Title: Protein abundance in virulent-phase Bordetella pertussis Tohama I grown in liquid culture (rows 1–195 of 2347)

Bordetella pertussis causes whooping cough. Here the reference strain Tohama I was grown in Stainer-Scholte liquid medium without added magnesium sulfate, so its BvgAS two-component system stays active and the bacteria are in the virulent (Bvg+) phase, expressing toxins and adhesins. Whole cells were lysed and their proteins measured.

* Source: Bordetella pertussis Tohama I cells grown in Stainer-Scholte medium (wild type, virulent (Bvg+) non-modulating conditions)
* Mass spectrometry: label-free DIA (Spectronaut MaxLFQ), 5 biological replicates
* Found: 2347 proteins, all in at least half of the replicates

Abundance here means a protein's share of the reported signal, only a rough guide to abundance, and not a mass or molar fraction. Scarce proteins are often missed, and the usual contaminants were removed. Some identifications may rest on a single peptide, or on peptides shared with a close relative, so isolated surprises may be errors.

1. bph2, DNA-binding protein Bph2  28000 ppm
2. rplR, Large ribosomal subunit protein uL18  23000 ppm
3. atpE, ATP synthase subunit c  19000 ppm
4. BP3819, Copper resistance protein NlpE  17000 ppm
5. rpmI, Large ribosomal subunit protein bL35  13000 ppm
6. Q3YDY3, Pertactin  13000 ppm
7. rpmD, Large ribosomal subunit protein uL30  12000 ppm
8. rplP, Large ribosomal subunit protein uL16  8700 ppm
9. ompA, Outer membrane protein A  8200 ppm
10. rpsO, Small ribosomal subunit protein uS15  8200 ppm
11. bvgA, Virulence factors putative positive transcription regulator BvgA  8200 ppm
12. rpmF, Large ribosomal subunit protein bL32  8000 ppm
13. BP1047, Sec translocon accessory complex subunit YajC  7400 ppm
14. cspA, Cold shock-like protein CspA  7300 ppm
15. hupB, DNA-binding protein Hu-beta  6900 ppm
16. dps, DNA-binding protein  6700 ppm
17. acpP, Acyl carrier protein  5600 ppm
18. BP3831, ABC transporter periplasmic amino acid-binding protein  5500 ppm
19. rpsB, Small ribosomal subunit protein uS2  4900 ppm
20. rplK, Large ribosomal subunit protein uL11  4700 ppm
21. rplU, Large ribosomal subunit protein bL21  4700 ppm
22. secG, Protein-export membrane protein SecG  4600 ppm
23. trxA, Thioredoxin  4600 ppm
24. etfB, Electron transfer flavoprotein subunit beta  4500 ppm
25. BP2924, Exported protein  4400 ppm
26. rplJ, Large ribosomal subunit protein uL10  4300 ppm
27. hfq, RNA-binding protein Hfq  4000 ppm
28. pal, Peptidoglycan-associated lipoprotein  4000 ppm
29. ppiB, Peptidyl-prolyl cis-trans isomerase  3900 ppm
30. rplF, Large ribosomal subunit protein uL6  3500 ppm
31. tuf1, Elongation factor Tu  3500 ppm
32. groEL, Chaperonin GroEL  3300 ppm
33. rpsF, Small ribosomal subunit protein bS6  3300 ppm
34. rplS, Large ribosomal subunit protein bL19  3100 ppm
35. rpsD, Small ribosomal subunit protein uS4  3100 ppm
36. BP3561, Probable parvulin-type peptidyl-prolyl cis-trans isomerase  2900 ppm
37. BP2889, C'cytochrome  2900 ppm
38. rplI, Large ribosomal subunit protein bL9  2700 ppm
39. rpmG, Large ribosomal subunit protein bL33  2700 ppm
40. rpsK, Small ribosomal subunit protein uS11  2600 ppm
41. purE, N5-carboxyaminoimidazole ribonucleotide mutase  2600 ppm
42. atpD, ATP synthase subunit beta  2600 ppm
43. tig, Trigger factor  2600 ppm
44. BP2378, Transferase  2600 ppm
45. BP1364, Amino-acid ABC transporter, periplasmic amino acid-binding protein  2500 ppm
46. BP0562, Exported protein  2500 ppm
47. bpH1, Histone protein  2500 ppm
48. BP3827, Exported protein  2400 ppm
49. BP0387, Exported protein  2400 ppm
50. rplD, Large ribosomal subunit protein uL4  2400 ppm
51. secE, Protein translocase subunit SecE  2400 ppm
52. etfA, Electron transfer flavoprotein subunit alpha  2300 ppm
53. BP0535, Probable carboxymuconolactone decarboxylase  2300 ppm
54. sodB, Superoxide dismutase [Fe]  2300 ppm
55. dksA, RNA polymerase-binding transcription factor DksA  2300 ppm
56. BP3441, Phasin domain-containing protein  2300 ppm
57. BP3425, Carbonic anhydrase  2300 ppm
58. glnH, Glutamine-binding periplasmic protein  2200 ppm
59. panC, Pantothenate synthetase  2200 ppm
60. tsf, Elongation factor Ts  2200 ppm
61. rpsT, Small ribosomal subunit protein bS20  2200 ppm
62. fusA, Elongation factor G  2200 ppm
63. BP0965, Antioxidant protein  2100 ppm
64. BP1605, Iron binding protein  2100 ppm
65. BP2187, Transferase  2100 ppm
66. BP2770, Probable short-chain dehydrogenase  2100 ppm
67. hflC, Protein HflC  2100 ppm
68. BP3326, Inner membrane protein  2100 ppm
69. rplX, Large ribosomal subunit protein uL24  2000 ppm
70. gdhA, Glutamate dehydrogenase  2000 ppm
71. rpsI, Small ribosomal subunit protein uS9  2000 ppm
72. BP0205, Exported protein  2000 ppm
73. rpmA, Large ribosomal subunit protein bL27  2000 ppm
74. BP1843, Endoribonuclease L-PSP/chorismate mutase-like domain-containing protein  2000 ppm
75. fba, Fructose-1,6-bisphosphate aldolase  2000 ppm
76. brkA, BrkA autotransporter  1900 ppm
77. rplB, Large ribosomal subunit protein uL2  1900 ppm
78. rplQ, Large ribosomal subunit protein bL17  1900 ppm
79. BP1253, Cytokinin riboside 5'-monophosphate phosphoribohydrolase  1900 ppm
80. rpsJ, Small ribosomal subunit protein uS10  1900 ppm
81. rplO, Large ribosomal subunit protein uL15  1900 ppm
82. icd, Isocitrate dehydrogenase [NADP]  1900 ppm
83. odhL, Dihydrolipoyl dehydrogenase  1900 ppm
84. BP2747, ABC transport solute-binding protein  1900 ppm
85. prn, Pertactin autotransporter  1800 ppm
86. rpsU, Small ribosomal subunit protein bS21  1800 ppm
87. rpsH, Small ribosomal subunit protein uS8  1800 ppm
88. BP1721, Peptidase  1800 ppm
89. rplA, Large ribosomal subunit protein uL1  1800 ppm
90. BP1611, Translational inhibitor  1800 ppm
91. tolB, Tol-Pal system protein TolB  1800 ppm
92. BP3823, DUF3460 family protein  1800 ppm
93. argC, N-acetyl-gamma-glutamyl-phosphate reductase  1800 ppm
94. nuoK, NADH-quinone oxidoreductase subunit K  1700 ppm
95. BP0952, Membrane protein  1700 ppm
96. atpA, ATP synthase subunit alpha  1700 ppm
97. ribH, 6,7-dimethyl-8-ribityllumazine synthase  1700 ppm
98. purA, Adenylosuccinate synthetase  1700 ppm
99. cyoC, Cytochrome bo(3) ubiquinol oxidase subunit 3  1700 ppm
100. rpsG, Small ribosomal subunit protein uS7  1600 ppm
101. argB, Acetylglutamate kinase  1600 ppm
102. rplM, Large ribosomal subunit protein uL13  1600 ppm
103. erpA, Putative iron-sulfur cluster insertion protein ErpA  1600 ppm
104. bfrD, Probable TonB-dependent receptor BfrD  1600 ppm
105. BP2336, Probable Fe(2+)-trafficking protein  1600 ppm
106. dcd, dCTP deaminase  1600 ppm
107. dapA, 4-hydroxy-tetrahydrodipicolinate synthase  1500 ppm
108. dsbA, Thiol:disulfide interchange protein DsbA  1500 ppm
109. ppsA, Phosphoenolpyruvate synthase  1500 ppm
110. BP2818, Lipoprotein  1500 ppm
111. tyrB, Aminotransferase  1500 ppm
112. BP0800, Probable zinc-binding dehydrogenase  1500 ppm
113. rpsA, 30S ribosomal protein S1  1500 ppm
114. purM, Phosphoribosylformylglycinamidine cyclo-ligase  1500 ppm
115. vag8, Autotransporter  1500 ppm
116. ahpC, Alkyl hydroperoxide reductase C  1500 ppm
117. BP1438, Membrane protein  1500 ppm
118. BP2125A, Exported protein  1500 ppm
119. sspA, Stringent starvation protein A  1400 ppm
120. eno, Enolase  1400 ppm
121. rpsS, Small ribosomal subunit protein uS19  1400 ppm
122. yidC, Membrane protein insertase YidC  1400 ppm
123. BP1440, Membrane protein  1400 ppm
124. pnp, Polyribonucleotide nucleotidyltransferase  1400 ppm
125. BP3761, Exported protein  1400 ppm
126. odhA, 2-oxoglutarate dehydrogenase E1 component  1400 ppm
127. ptxE, Pertussis toxin subunit 5  1400 ppm
128. tolQ, Tol-Pal system protein TolQ  1400 ppm
129. glmU, Bifunctional protein GlmU  1400 ppm
130. tatA, Sec-independent protein translocase protein TatA  1400 ppm
131. gpmA, 2,3-bisphosphoglycerate-dependent phosphoglycerate mutase  1400 ppm
132. BP3489, CinA C-terminal domain-containing protein  1400 ppm
133. dnaK, Chaperone protein DnaK  1400 ppm
134. BP0102, serine-type D-Ala-D-Ala carboxypeptidase  1400 ppm
135. odhB, Dihydrolipoyllysine-residue succinyltransferase component of 2-oxoglutarate dehydrogenase complex  1400 ppm
136. BP1428, Outer membrane protein  1300 ppm
137. BP0627, Probable enoyl-CoA hydratase/isomerase  1300 ppm
138. petB, Cytochrome b  1300 ppm
139. guaB, Inosine-5'-monophosphate dehydrogenase  1300 ppm
140. BP3838, UbiE/COQ5 methyltransferase family protein  1300 ppm
141. mdh, Malate dehydrogenase  1300 ppm
142. fis, Putative Fis-like DNA-binding protein  1300 ppm
143. ascD, CDP-6-deoxy-L-threo-D-glycero-4-hexulose-3-dehy drase reductase  1300 ppm
144. rbfA, Ribosome-binding factor A  1300 ppm
145. hflK, Protein HflK  1300 ppm
146. adk, Adenylate kinase  1300 ppm
147. ftsA, Cell division protein FtsA  1300 ppm
148. gltA, Citrate synthase  1300 ppm
149. dapD, 2,3,4,5-tetrahydropyridine-2,6-dicarboxylate N-succinyltransferase  1300 ppm
150. BP2785, Aminotransferase  1300 ppm
151. bamB, Outer membrane protein assembly factor BamB  1300 ppm
152. ilvH, Acetolactate synthase small subunit  1300 ppm
153. fabI, Enoyl-[acyl-carrier-protein] reductase [NADH]  1300 ppm
154. rpsP, Small ribosomal subunit protein bS16  1200 ppm
155. htpG, Chaperone protein HtpG  1200 ppm
156. BP0572, Two-component response regulator  1200 ppm
157. rplW, Large ribosomal subunit protein uL23  1200 ppm
158. metK, S-adenosylmethionine synthase  1200 ppm
159. sucD, Succinate--CoA ligase [ADP-forming] subunit alpha  1200 ppm
160. BP3559, Cell division protein ZipA  1200 ppm
161. BP1296, Lipoprotein  1200 ppm
162. maeB, NADP-dependent malic enzyme  1200 ppm
163. clpB, Chaperone protein ClpB  1200 ppm
164. acnA, Aconitate hydratase  1200 ppm
165. glcB, Malate synthase G  1200 ppm
166. BP1849, Uncharacterized protein  1200 ppm
167. argD2, Acetylornithine aminotransferase 2  1100 ppm
168. dnaN, Beta sliding clamp  1100 ppm
169. grp, Glutamate uptake regulatory protein  1100 ppm
170. efp, Elongation factor P  1100 ppm
171. fbp, Fructose-1,6-bisphosphatase class 1  1100 ppm
172. bph3, DNA-binding protein (Histone)  1100 ppm
173. BP0499, Tir chaperone protein (CesT)  1100 ppm
174. thrC, Threonine synthase  1100 ppm
175. bipA, Outer membrane ligand binding protein  1100 ppm
176. katA, Catalase  1100 ppm
177. mucD, Probable periplasmic serine endoprotease DegP-like  1100 ppm
178. ahcY, Adenosylhomocysteinase  1100 ppm
179. petC, Cytochrome C1  1100 ppm
180. carA, Carbamoyl phosphate synthase small chain  1100 ppm
181. BP0454, Exported protein  1100 ppm
182. pcp, Lipoprotein  1100 ppm
183. ldh, L-lactate dehydrogenase  1100 ppm
184. gltX, Glutamate--tRNA ligase  1100 ppm
185. minD, Septum site-determining protein MinD  1100 ppm
186. groES, Co-chaperonin GroES  1100 ppm
187. atpF, ATP synthase subunit b  1100 ppm
188. hemL, Glutamate-1-semialdehyde 2,1-aminomutase  1100 ppm
189. BP1435, Putative phosphoenolpyruvate synthase regulatory protein  1100 ppm
190. BP0116, DUF1840 family protein  1100 ppm
191. BP3744, Cytochrome c oxidase subunit 2  1100 ppm
192. BP1569, Lipoprotein  1100 ppm
193. leuB, 3-isopropylmalate dehydrogenase  1100 ppm
194. BP1565, Dodecin domain-containing protein  1000 ppm
195. BP3815, HlyD family secretion protein  1000 ppm

The most abundant proteins are ribosomal subunits, the ATP synthase c subunit and nucleoid-associated DNA- and RNA-binding proteins such as Bph2, HU-beta, Dps and Hfq. The adhesin pertactin and the virulence regulator BvgA also rank near the top, as expected for bacteria in the virulent phase.